Malic enzyme (Me2) in Rattus norvegicus

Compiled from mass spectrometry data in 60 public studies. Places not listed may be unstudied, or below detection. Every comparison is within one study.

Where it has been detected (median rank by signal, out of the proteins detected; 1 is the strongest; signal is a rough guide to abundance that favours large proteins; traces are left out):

* Sertoli cells; #84 of 4400 (1 study)
* spermatocytes; #260 of 4300 (1 study)
* spermatids; #380 of 4200 (1 study)
* NR8383 cells; #450 of 6000 (1 study)
* C6 cells; #160 of 770 (1 study)
* cultured neuronal cells; #620 of 6300 (1 study)
* INS-1E cells; #740 of 6300 (2 studies, 550 to 940)
* neurointermediate lobe of pituitary; #870 of 7400 (2 studies)
* ovary; #550 of 2400 (1 study)
* oligodendrocyte precursor cells; #670 of 3400 (1 study)
* INS-1 cells; #820 of 5000 (1 study)
* R28 cells; #840 of 4200 (1 study)
* cerebellar white matter; #910 of 4900 (1 study)
* thymus; #960 of 3800 (1 study)
* astrocytes; #730 of 2200 (2 studies, 430 to 1000)
* cortical neurons; #1100 of 4700 (1 study)
* lung; #1500 of 7600 (2 studies, 1300 to 1600)
* RCS cells; #1100 of 3400 (1 study)
* kidney; #1600 of 7300 (3 studies, 1500 to 2900)
* hippocampus; #1400 of 4800 (7 studies, 690 to 1700)
* PC12 cells; #1300 of 3700 (2 studies, 900 to 1600)
* cerebellum molecular layer; #1500 of 5100 (1 study)
* spinal cord; #1700 of 6700 (2 studies, 1700 to 1800)
* testis; #1400 of 4400 (2 studies, 880 to 2000)
* medial amygdala; #1500 of 4500 (1 study)
* skeletal muscle; #1300 of 3400 (1 study)
* ependymal cells; #750 of 1100 (1 study)
* frontal cortex; #1800 of 5800 (2 studies, 1300 to 2300)
* trigeminal ganglion; #1700 of 4800 (1 study)
* heart primordium; #2100 of 7200 (1 study)
* spinal dorsal horn; #1000 of 1700 (1 study)
* cardiomyocyte-neuron co-culture; #1300 of 2500 (1 study)
* colon; #1100 of 1800 (1 study)
* cardiomyocytes; #1800 of 4000 (3 studies, 1500 to 2500)
* bone marrow mesenchymal stromal cells; #2400 of 7300 (1 study)
* atrial cardiomyocytes; #1900 of 4400 (1 study)
* primitive heart tube; #2500 of 7100 (1 study)
* brain; #2000 of 3900 (3 studies, 1100 to 2800)
* neocortex; #1800 of 3300 (1 study)
* cardiac fibroblasts; #1700 of 2800 (1 study)
* left atrium; #2400 of 5600 (1 study)
* kidney tubules; #2500 of 5900 (1 study)
* nucleus accumbens; #2600 of 5900 (2 studies, 2300 to 2800)
* heart left ventricle; #2000 of 3400 (1 study)
* right atrium; #2700 of 5700 (1 study)
* cerebral cortex; #2300 of 3900 (1 study)
* submandibular gland; #2800 of 4700 (1 study)
* liver; #3200 of 5900 (2 studies, 2800 to 3600)
* glomerulus; #3400 of 6200 (1 study)
* right ventricle; #3400 of 5300 (1 study)
* left ventricle; #3500 of 5400 (1 study)
* heart; #4200 of 6500 (2 studies, 4000 to 4500)

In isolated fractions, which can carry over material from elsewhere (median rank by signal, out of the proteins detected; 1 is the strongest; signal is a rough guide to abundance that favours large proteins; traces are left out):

* INS-1E cells, membranes; #350 of 9300 (1 study)
* hippocampus, synaptoneurosomes; #700 of 3800 (1 study)
* INS-1E cells, nucleus; #1500 of 9300 (1 study)
* frontal cortex, synaptosomes; #1800 of 6700 (1 study)

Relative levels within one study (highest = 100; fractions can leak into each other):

* left atrium 100, right atrium 89, right ventricle 42, left ventricle 38
* fractions of INS-1E cells: membranes 100, whole 62, nucleus 26, cytoplasm 2

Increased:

* NHE6 knockout vs wild type — hippocampus of 8.5-month-old male rats — 1.3x (n=7)
* 3 days of differentiation vs undifferentiated myoblasts — membrane-enriched fraction of rat L6 myoblast cell line differentiated into myotubes — 1.6x (n=3)
* 7-day myotubes vs undifferentiated myoblasts — membrane-enriched fraction of rat L6 myoblast cell line differentiated into myotubes — 2.3x (n=3)

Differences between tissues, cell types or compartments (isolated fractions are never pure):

* C6 glioma cells vs astrocytes — Rattus norvegicus — 2.8x higher (n=11)
* defect callus with scaffold vs contralateral bone, diabetic rats, 21 days — femoral bone tissue of rats — 1.5x lower (n=4)
* cytoplasm vs total lysate — Rattus norvegicus INS-1E cells — 42x lower (n=3)
* nucleus vs total lysate — Rattus norvegicus INS-1E cells — 2.5x lower (n=3)
* left atrium vs left ventricle — heart tissue of rats — 2.6x higher (n=3)
* right atrium vs right ventricle — heart tissue of rats — 2x higher (n=3)
* testis vs kidney — Rattus norvegicus — 2x higher (n=4)